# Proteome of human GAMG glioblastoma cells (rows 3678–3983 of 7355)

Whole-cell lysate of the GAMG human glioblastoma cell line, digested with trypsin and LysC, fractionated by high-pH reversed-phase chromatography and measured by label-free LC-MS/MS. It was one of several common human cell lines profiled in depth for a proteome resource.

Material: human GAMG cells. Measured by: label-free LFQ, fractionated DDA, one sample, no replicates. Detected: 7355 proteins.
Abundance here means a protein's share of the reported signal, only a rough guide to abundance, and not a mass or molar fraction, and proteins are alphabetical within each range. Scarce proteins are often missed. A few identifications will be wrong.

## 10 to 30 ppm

| gene name | accession | name |
| --- | --- | --- |
| A0A1W2PRB8 | A0A1W2PRB8 | Cofactor required for Sp1 transcriptional activation subunit 6 |
| AACS | Q86V21 | Acetoacetyl-CoA synthetase |
| AAGAB | Q6PD74 | Alpha- and gamma-adaptin-binding protein p34 |
| ABCD1 | P33897 | ATP-binding cassette sub-family D member 1 |
| ABHD16A | O95870 | Phosphatidylserine lipase ABHD16A |
| ABL1 | P00519 | Tyrosine-protein kinase ABL1 |
| ABRAXAS2 | Q15018 | BRISC complex subunit Abraxas 2 |
| ADD2 | P35612 | Beta-adducin |
| AFG2B | Q9BVQ7 | ATPase family gene 2 protein homolog B |
| ALAD | P13716 | Delta-aminolevulinic acid dehydratase |
| ALDH6A1 | Q02252 | Methylmalonate-semialdehyde/malonate-semialdehyde dehydrogenase [acylating], mitochondrial |
| ALG8 | Q9BVK2 | Dolichyl pyrophosphate Glc1Man9GlcNAc2 alpha-1,3-glucosyltransferase |
| AMFR | Q9UKV5 | E3 ubiquitin-protein ligase AMFR |
| ANK3 | Q12955 | Ankyrin-3 |
| ANKRD13A | Q8IZ07 | Ankyrin repeat domain-containing protein 13A |
| ANKRD17 | O75179 | Ankyrin repeat domain-containing protein 17 |
| ANKRD52 | Q8NB46 | Serine/threonine-protein phosphatase 6 regulatory ankyrin repeat subunit C |
| ANKZF1 | Q9H8Y5 | tRNA endonuclease ANKZF1 |
| ANO10 | Q9NW15 | Anoctamin-10 |
| ARFIP2 | P53365 | Arfaptin-2 |
| ARL2 | P36404 | ADP-ribosylation factor-like protein 2 |
| ARL2BP | Q9Y2Y0 | ADP-ribosylation factor-like protein 2-binding protein |
| ARMC1 | Q9NVT9 | Armadillo repeat-containing protein 1 |
| ATP6AP1 | Q15904 | V-type proton ATPase subunit S1 |
| AURKB | Q96GD4 | Aurora kinase B |
| B4E2P4 | B4E2P4 | cDNA FLJ58474, highly similar to Xaa-Pro aminopeptidase 1 |
| B4E3Q9 | B4E3Q9 | Vinculin |
| BABAM2 | Q9NXR7 | BRISC and BRCA1-A complex member 2 |
| BAG5 | Q9UL15 | BAG family molecular chaperone regulator 5 |
| BCS1L | Q9Y276 | Mitochondrial chaperone BCS1 |
| BRD8 | B5MCW3 | Bromodomain-containing protein 8 |
| C17orf75 | Q9HAS0 | Protein Njmu-R1 |
| C1GALT1 | Q9NS00 | Glycoprotein-N-acetylgalactosamine 3-beta-galactosyltransferase 1 |
| C3UMV2 | C3UMV2 | EWSR1/NFATC2 fusion protein |
| C5orf22 | Q49AR2 | UPF0489 protein C5orf22 |
| CAMSAP1 | Q5T5Y3 | Calmodulin-regulated spectrin-associated protein 1 |
| CASP8 | B5BU46 | Caspase-8 |
| CCDC134 | Q9H6E4 | Coiled-coil domain-containing protein 134 |
| CCNB2 | O95067 | G2/mitotic-specific cyclin-B2 |
| CD276 | Q5ZPR3 | CD276 antigen |
| CDC42EP1 | Q00587 | Cdc42 effector protein 1 |
| CDC42EP4 | Q9H3Q1 | Cdc42 effector protein 4 |
| CDK13 | Q14004 | Cyclin-dependent kinase 13 |
| CDK9 | P50750 | Cyclin-dependent kinase 9 |
| CDYL | Q9Y232 | Chromodomain Y-like protein |
| CEPT1 | Q9Y6K0 | Choline/ethanolaminephosphotransferase 1 |
| CHAF1A | Q13111 | Chromatin assembly factor 1 subunit A |
| CHCHD4 | Q8N4Q1 | Mitochondrial intermembrane space import and assembly protein 40 |
| CHD8 | Q9HCK8 | Chromodomain-helicase-DNA-binding protein 8 |
| CHMP1A | Q9HD42 | Charged multivesicular body protein 1a |
| CHMP2A | O43633 | Charged multivesicular body protein 2a |
| CHMP3 | Q9Y3E7 | Charged multivesicular body protein 3 |
| CHTF18 | Q8WVB6 | Chromosome transmission fidelity protein 18 homolog |
| CLCN7 | P51798 | H(+)/Cl(-) exchange transporter 7 |
| CNOT7 | Q9UIV1 | CCR4-NOT transcription complex subunit 7 |
| COA7 | Q96BR5 | Cytochrome c oxidase assembly factor 7 |
| COG3 | Q96JB2 | Conserved oligomeric Golgi complex subunit 3 |
| COMMD1 | Q8N668 | COMM domain-containing protein 1 |
| COMMD10 | Q9Y6G5 | COMM domain-containing protein 10 |
| COQ9 | O75208 | Ubiquinone biosynthesis protein COQ9, mitochondrial |
| CSRP2 | Q16527 | Cysteine and glycine-rich protein 2 |
| CST3 | P01034 | Cystatin-C |
| CTNNAL1 | Q9UBT7 | Alpha-catulin |
| CUTA | O60888 | Protein CutA |
| CWC15 | Q9P013 | Spliceosome-associated protein CWC15 homolog |
| CWC22 | Q9HCG8 | Pre-mRNA-splicing factor CWC22 homolog |
| DAB2 | P98082 | Disabled homolog 2 |
| DCD | P81605 | Dermcidin |
| DDT3 | A0A0F7RQT4 | D-dopachrome tautomerase 3 |
| DDX55 | Q8NHQ9 | ATP-dependent RNA helicase DDX55 |
| DHRS7 | Q9Y394 | Dehydrogenase/reductase SDR family member 7 |
| DHTKD1 | Q96HY7 | 2-oxoadipate dehydrogenase complex component E1 |
| DIAPH3 | Q9NSV4 | Protein diaphanous homolog 3 |
| DNAJC11 | Q9NVH1 | DnaJ homolog subfamily C member 11 |
| DNAJC21 | Q5F1R6 | DnaJ homolog subfamily C member 21 |
| DOCK1 | Q14185 | Dedicator of cytokinesis protein 1 |
| DPH6 | Q7L8W6 | Diphthine--ammonia ligase |
| DUSP12 | Q9UNI6 | Dual specificity protein phosphatase 12 |
| DVL2 | O14641 | Segment polarity protein dishevelled homolog DVL-2 |
| DYNC2H1 | Q8NCM8 | Cytoplasmic dynein 2 heavy chain 1 |
| EARS2 | Q5JPH6 | Nondiscriminating glutamyl-tRNA synthetase EARS2, mitochondrial |
| ECD | O95905 | Protein ecdysoneless homolog |
| EHMT2 | Q96KQ7 | Histone-lysine N-methyltransferase EHMT2 |
| ELMOD2 | Q8IZ81 | ELMO domain-containing protein 2 |
| EMSY | Q7Z589 | BRCA2-interacting transcriptional repressor EMSY |
| ENO3 | P13929 | Beta-enolase |
| ENY2 | Q9NPA8 | Transcription and mRNA export factor ENY2 |
| EPB41 | P11171 | Protein 4.1 |
| EPG5 | Q9HCE0 | Ectopic P granules protein 5 homolog |
| EPN1 | Q9Y6I3 | Epsin-1 |
| ERI3 | O43414 | ERI1 exoribonuclease 3 |
| ETFDH | Q16134 | Electron transfer flavoprotein-ubiquinone oxidoreductase, mitochondrial |
| EXOSC1 | Q9Y3B2 | Exosome complex component CSL4 |
| FN1 | B7ZLE5 | Fibronectin |
| FNBP1 | Q96RU3 | Formin-binding protein 1 |
| FOXRED1 | Q96CU9 | FAD-dependent oxidoreductase domain-containing protein 1 |
| FSTL1 | Q12841 | Follistatin-related protein 1 |
| GALM | Q96C23 | Galactose mutarotase |
| GATD1 | Q8NB37 | Glutamine amidotransferase-like class 1 domain-containing protein 1 |
| GCFC2 | P16383 | Intron Large complex component GCFC2 |
| GCSH | P23434 | Glycine cleavage system H protein, mitochondrial |
| GID8 | Q9NWU2 | Glucose-induced degradation protein 8 homolog |
| GINS1 | Q14691 | DNA replication complex GINS protein PSF1 |
| GINS2 | Q9Y248 | DNA replication complex GINS protein PSF2 |
| GINS3 | Q9BRX5 | DNA replication complex GINS protein PSF3 |
| GLYR1 | K7EMM8 | Cytokine-like nuclear factor N-PAC |
| GNAQ | P50148 | Guanine nucleotide-binding protein G(q) subunit alpha |
| GNB4 | Q9HAV0 | Guanine nucleotide-binding protein subunit beta-4 |
| GOLM2 | Q6P4E1 | Protein GOLM2 |
| GPATCH8 | Q9UKJ3 | G patch domain-containing protein 8 |
| GPN1 | Q9HCN4 | GPN-loop GTPase 1 |
| GPR107 | Q5VW38 | Protein GPR107 |
| GPX1 | P07203 | Glutathione peroxidase 1 |
| GRB10 | Q13322 | Growth factor receptor-bound protein 10 |
| GSK3A | P49840 | Glycogen synthase kinase-3 alpha |
| GSTZ1 | A0A0A0MR33 | Maleylacetoacetate isomerase |
| GTF2E1 | P29083 | General transcription factor IIE subunit 1 |
| GTF2H2/GTF2H2C | Q13888 | General transcription factor IIH subunit 2 |
| GTF3C3 | Q9Y5Q9 | General transcription factor 3C polypeptide 3 |
| GTPBP6 | O43824 | Putative GTP-binding protein 6 |
| HAX1 | O00165 | HCLS1-associated protein X-1 |
| HDGFL3 | Q9Y3E1 | Hepatoma-derived growth factor-related protein 3 |
| HDHD3 | Q9BSH5 | Haloacid dehalogenase-like hydrolase domain-containing protein 3 |
| HECTD4 | Q9Y4D8 | Probable E3 ubiquitin-protein ligase HECTD4 |
| HINT3 | Q9NQE9 | Adenosine 5'-monophosphoramidase HINT3 |
| HMGCL | P35914 | Hydroxymethylglutaryl-CoA lyase, mitochondrial |
| HMGN4 | O00479 | High mobility group nucleosome-binding domain-containing protein 4 |
| HPS6 | Q86YV9 | BLOC-2 complex member HPS6 |
| HRAS | P01112 | GTPase HRas |
| HYPK | Q9NX55 | Huntingtin-interacting protein K |
| ICAM1 | P05362 | Intercellular adhesion molecule 1 |
| IFI35 | P80217 | Interferon-induced 35 kDa protein |
| IFIT5 | Q13325 | Interferon-induced protein with tetratricopeptide repeats 5 |
| ISOC2 | Q96AB3 | Isochorismatase domain-containing protein 2 |
| ITGB5 | P18084 | Integrin beta-5 |
| ITM2B | Q9Y287 | Integral membrane protein 2B |
| IWS1 | Q96ST2 | Protein IWS1 homolog |
| JAM3 | Q9BX67 | Junctional adhesion molecule C |
| KIAA1210 | Q9ULL0 | Acrosomal protein KIAA1210 |
| KIF14 | Q15058 | Kinesin-like protein KIF14 |
| KIF1B | O60333 | Kinesin-like protein KIF1B |
| KIF21A | Q7Z4S6 | Kinesin-like protein KIF21A |
| KIRREL1 | Q96J84 | Kin of IRRE-like protein 1 |
| LIG4 | P49917 | DNA ligase 4 |
| LLPH | Q9BRT6 | Protein LLP homolog |
| LRSAM1 | Q6UWE0 | E3 ubiquitin-protein ligase LRSAM1 |
| LRWD1 | Q9UFC0 | Leucine-rich repeat and WD repeat-containing protein 1 |
| LSM1 | O15116 | U6 snRNA-associated Sm-like protein LSm1 |
| MAP2K3 | P46734 | Dual specificity mitogen-activated protein kinase kinase 3 |
| MAP3K2 | Q9Y2U5 | Mitogen-activated protein kinase kinase kinase 2 |
| MAP3K20 | Q9NYL2 | Mitogen-activated protein kinase kinase kinase 20 |
| MAP3K7 | O43318 | Mitogen-activated protein kinase kinase kinase 7 |
| ME3 | Q16798 | NADP-dependent malic enzyme, mitochondrial |
| MED27 | Q6P2C8 | Mediator of RNA polymerase II transcription subunit 27 |
| MGAT2 | Q10469 | Alpha-1,6-mannosyl-glycoprotein 2-beta-N-acetylglucosaminyltransferase |
| MGST3 | O14880 | Glutathione S-transferase 3, mitochondrial |
| MICOS10 | Q5TGZ0 | MICOS complex subunit MIC10 |
| MISP | Q8IVT2 | Mitotic interactor and substrate of PLK1 |
| MLLT1 | Q03111 | Protein ENL |
| MRPL1 | Q9BYD6 | Large ribosomal subunit protein uL1m |
| MRPL22 | Q9NWU5 | Large ribosomal subunit protein uL22m |
| MRPL48 | Q96GC5 | Large ribosomal subunit protein mL48 |
| MRPS15 | P82914 | Small ribosomal subunit protein uS15m |
| MRPS26 | Q9BYN8 | Small ribosomal subunit protein mS26 |
| MRPS28 | Q9Y2Q9 | Small ribosomal subunit protein bS1m |
| MSRB3 | F5H6G9 | Peptide-methionine (R)-S-oxide reductase |
| MSTO1 | Q9BUK6 | Protein misato homolog 1 |
| MTM1 | Q13496 | Myotubularin |
| MTMR6 | Q9Y217 | Phosphatidylinositol-3,5-bisphosphate 3-phosphatase MTMR6 |
| MTX3 | Q5HYI7 | Metaxin-3 |
| NCBP3 | Q53F19 | Nuclear cap-binding protein subunit 3 |
| NCKIPSD | Q9NZQ3 | NCK-interacting protein with SH3 domain |
| NDUFA3 | O95167 | NADH dehydrogenase [ubiquinone] 1 alpha subcomplex subunit 3 |
| NDUFAF1 | Q9Y375 | Complex I intermediate-associated protein 30, mitochondrial |
| NDUFAF3 | Q9BU61 | NADH dehydrogenase [ubiquinone] 1 alpha subcomplex assembly factor 3 |
| NDUFAF7 | Q7L592 | Protein arginine methyltransferase NDUFAF7, mitochondrial |
| NECTIN2 | Q92692 | Nectin-2 |
| NFYC | Q13952 | Nuclear transcription factor Y subunit gamma |
| NOM1 | Q5C9Z4 | Nucleolar MIF4G domain-containing protein 1 |
| NOP53 | Q9NZM5 | Ribosome biogenesis protein NOP53 |
| NOTCH2 | Q04721 | Neurogenic locus notch homolog protein 2 |
| NRAS | P01111 | GTPase NRas |
| NRG1 | Q02297 | Pro-neuregulin-1, membrane-bound isoform |
| NSD3 | Q9BZ95 | Histone-lysine N-methyltransferase NSD3 |
| NT5C | Q8TCD5 | 5'(3')-deoxyribonucleotidase, cytosolic type |
| NUBP2 | Q9Y5Y2 | Cytosolic Fe-S cluster assembly factor NUBP2 |
| NUDT11 | Q96G61 | Diphosphoinositol polyphosphate phosphohydrolase 3-beta |
| NUDT15 | Q9NV35 | Nucleotide triphosphate diphosphatase NUDT15 |
| NUDT16 | Q96DE0 | U8 snoRNA-decapping enzyme |
| NUMB | P49757 | Protein numb homolog |
| NVL | O15381 | Nuclear valosin-containing protein-like |
| ODR4 | Q5SWX8 | Protein odr-4 homolog |
| ORC5 | O43913 | Origin recognition complex subunit 5 |
| OTUD4 | Q01804 | OTU domain-containing protein 4 |
| OTUD6B | Q8N6M0 | Deubiquitinase OTUD6B |
| PALS1 | Q8N3R9 | Protein PALS1 |
| PAXX | Q9BUH6 | Protein PAXX |
| PBXIP1 | Q96AQ6 | Pre-B-cell leukemia transcription factor-interacting protein 1 |
| PGM5 | Q15124 | Phosphoglucomutase-like protein 5 |
| PGS1 | Q32NB8 | CDP-diacylglycerol--glycerol-3-phosphate 3-phosphatidyltransferase, mitochondrial |
| PHKA1 | P46020 | Phosphorylase b kinase regulatory subunit alpha, skeletal muscle isoform |
| PHLDB1 | Q86UU1 | Pleckstrin homology-like domain family B member 1 |
| PIH1D1 | M0QYA2 | PIH1 domain-containing protein 1 |
| PLCH1 | Q4KWH8 | 1-phosphatidylinositol 4,5-bisphosphate phosphodiesterase eta-1 |
| PLCL2 | Q9UPR0 | Inactive phospholipase C-like protein 2 |
| PLXNA2 | O75051 | Plexin-A2 |
| PNKP | Q96T60 | Bifunctional polynucleotide phosphatase/kinase |
| POLR2J/POLR2J2/POLR2J3 | P52435 | DNA-directed RNA polymerase II subunit RPB11-a |
| PPP1R21 | Q6ZMI0 | Protein phosphatase 1 regulatory subunit 21 |
| PPT1 | P50897 | Palmitoyl-protein thioesterase 1 |
| PRCC | Q92733 | Proline-rich protein PRCC |
| PRKAG2 | Q9UGJ0 | 5'-AMP-activated protein kinase subunit gamma-2 |
| PRPF39 | Q86UA1 | Pre-mRNA-processing factor 39 |
| PRRC1 | Q96M27 | Protein PRRC1 |
| PSMG3 | Q9BT73 | Proteasome assembly chaperone 3 |
| QNG1 | Q5T6V5 | Queuosine 5'-phosphate N-glycosylase/hydrolase |
| QPCTL | Q9NXS2 | Glutaminyl-peptide cyclotransferase-like protein |
| QRSL1 | Q9H0R6 | Glutamyl-tRNA(Gln) amidotransferase subunit A, mitochondrial |
| RAB12 | A0A3B3ITT1 | Ras-related protein Rab-12 |
| RABIF | P47224 | Guanine nucleotide exchange factor MSS4 |
| RAD18 | Q9NS91 | E3 ubiquitin-protein ligase RAD18 |
| RBM19 | Q9Y4C8 | Probable RNA-binding protein 19 |
| RBM33 | Q96EV2 | RNA-binding protein 33 |
| RBM38 | Q9H0Z9 | RNA-binding protein 38 |
| RBM5 | P52756 | RNA-binding protein 5 |
| REEP4 | Q9H6H4 | Receptor expression-enhancing protein 4 |
| RETREG3 | Q86VR2 | Reticulophagy regulator 3 |
| RETSAT | Q6NUM9 | All-trans-retinol 13,14-reductase |
| RILPL1 | Q5EBL4 | RILP-like protein 1 |
| RIMOC1 | A6NDU8 | RAB7A-interacting MON1-CCZ1 complex subunit 1 |
| RNASEH2C | Q8TDP1 | Ribonuclease H2 subunit C |
| RNF2 | Q99496 | E3 ubiquitin-protein ligase RING2 |
| RPP40 | O75818 | Ribonuclease P protein subunit p40 |
| RPS19BP1 | Q86WX3 | Active regulator of SIRT1 |
| RPS6KB1 | P23443 | Ribosomal protein S6 kinase beta-1 |
| RPUSD2 | Q8IZ73 | Pseudouridylate synthase RPUSD2 |
| RTL8C/RTL8A/RTL8B | A6ZKI3 | Retrotransposon Gag-like protein 8C |
| SCAF1 | Q9H7N4 | Splicing factor, arginine/serine-rich 19 |
| SDF2 | Q99470 | Stromal cell-derived factor 2 |
| SDHC | Q99643 | Succinate dehydrogenase cytochrome b560 subunit, mitochondrial |
| SEC14L1 | Q92503 | SEC14-like protein 1 |
| SENP3 | Q9H4L4 | Sentrin-specific protease 3 |
| SH2D4A | Q9H788 | SH2 domain-containing protein 4A |
| SKA3 | Q8IX90 | Spindle and kinetochore-associated protein 3 |
| SLC20A1 | Q8WUM9 | Sodium-dependent phosphate transporter 1 |
| SLC29A1 | Q99808 | Equilibrative nucleoside transporter 1 |
| SLC38A10 | Q9HBR0 | Solute carrier family 38 member 10 |
| SLC7A1 | P30825 | High affinity cationic amino acid transporter 1 |
| SLMAP | Q14BN4 | Sarcolemmal membrane-associated protein |
| SMAP2 | Q8WU79 | Stromal membrane-associated protein 2 |
| SMC5 | Q8IY18 | Structural maintenance of chromosomes protein 5 |
| SMC6 | A0A2S1ZR79 | Structural maintenance of chromosomes protein 6 |
| SMG9 | Q9H0W8 | Nonsense-mediated mRNA decay factor SMG9 |
| SPANXB1 | Q9NS25 | Sperm protein associated with the nucleus on the X chromosome B1 |
| SPATS2 | Q86XZ4 | Spermatogenesis-associated serine-rich protein 2 |
| SPG21 | Q9NZD8 | Maspardin |
| SPIN1 | Q9Y657 | Spindlin-1 |
| SPOUT1 | Q5T280 | 28S rRNA (uridine-N(3))-methyltransferase |
| SRFBP1 | Q8NEF9 | Serum response factor-binding protein 1 |
| SSR3 | Q9UNL2 | Translocon-associated protein subunit gamma |
| STAT5B | P51692 | Signal transducer and activator of transcription 5B |
| STK4 | Q13043 | Serine/threonine-protein kinase 4 |
| TACC2 | E7EMZ9 | Transforming acidic coiled-coil containing protein 2 |
| TAF4 | O00268 | Transcription initiation factor TFIID subunit 4 |
| TAF6 | P49848 | Transcription initiation factor TFIID subunit 6 |
| TAX1BP1 | Q86VP1 | Tax1-binding protein 1 |
| TBC1D10A | Q9BXI6 | TBC1 domain family member 10A |
| TFCP2 | Q12800 | Alpha-globin transcription factor CP2 |
| THEM6 | Q8WUY1 | Protein THEM6 |
| TLE1 | Q04724 | Transducin-like enhancer protein 1 |
| TMEM106B | Q9NUM4 | Transmembrane protein 106B |
| TMEM256 | Q8N2U0 | Transmembrane protein 256 |
| TMUB1 | Q9BVT8 | Transmembrane and ubiquitin-like domain-containing protein 1 |
| TOM1 | O60784 | Target of Myb1 membrane trafficking protein |
| TOR1A | O14656 | Torsin-1A |
| TP53RK | Q96S44 | EKC/KEOPS complex subunit TP53RK |
| TRAPPC12 | Q8WVT3 | Trafficking protein particle complex subunit 12 |
| TRIM21 | P19474 | E3 ubiquitin-protein ligase TRIM21 |
| TRIM3 | O75382 | Tripartite motif-containing protein 3 |
| TRUB1 | Q8WWH5 | Pseudouridylate synthase TRUB1 |
| TSC2 | P49815 | Tuberin |
| TTYH3 | Q9C0H2 | Protein tweety homolog 3 |
| TXN2 | Q99757 | Thioredoxin, mitochondrial |
| UCKL1 | Q9NWZ5 | Uridine-cytidine kinase-like 1 |
| UQCC1 | Q9NVA1 | Ubiquinol-cytochrome c reductase complex assembly factor 1 |
| URGCP | Q8TCY9 | Up-regulator of cell proliferation |
| URM1 | Q9BTM9 | Ubiquitin-related modifier 1 |
| USP16 | Q9Y5T5 | Ubiquitin carboxyl-terminal hydrolase 16 |
| USP36 | Q9P275 | Ubiquitin carboxyl-terminal hydrolase 36 |
| USP4 | Q13107 | Ubiquitin carboxyl-terminal hydrolase 4 |
| VIPAS39 | Q9H9C1 | Spermatogenesis-defective protein 39 homolog |
| VMA12 | Q8N511 | Vacuolar ATPase assembly protein VMA12 |
| VPS25 | Q9BRG1 | Vacuolar protein-sorting-associated protein 25 |
| WASH3P/WASH2P/WASHC1 | C4AMC7 | Putative WAS protein family homolog 3 |
| WASHC3 | Q9Y3C0 | WASH complex subunit 3 |
| WDR47 | O94967 | WD repeat-containing protein 47 |
| XPC | Q01831 | DNA repair protein complementing XP-C cells |
| YIPF6 | Q96EC8 | Protein YIPF6 |
| YTHDC1 | Q96MU7 | YTH domain-containing protein 1 |
| ZC3H4 | Q9UPT8 | Zinc finger CCCH domain-containing protein 4 |
| ZMIZ1 | Q9ULJ6 | Zinc finger MIZ domain-containing protein 1 |
| ZMYM3 | Q14202 | Zinc finger MYM-type protein 3 |
| ZNF318 | Q5VUA4 | Zinc finger protein 318 |
| ZNFX1 | Q9P2E3 | NFX1-type zinc finger-containing protein 1 |
| ZNHIT2 | Q9UHR6 | Zinc finger HIT domain-containing protein 2 |
| ZWINT | B4DP12 |  |